ppp4r1 (Protein phosphatase 4, regulatory subunit 1), Danio rerio

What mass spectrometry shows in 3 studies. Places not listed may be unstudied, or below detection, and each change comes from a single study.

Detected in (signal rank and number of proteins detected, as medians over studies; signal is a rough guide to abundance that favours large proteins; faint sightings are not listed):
* liver	rank 2100 of 5200 (1 study)
* sperm	rank 3100 of 4700 (1 study)
* larval trunk	rank 4700 of 6800 (1 study)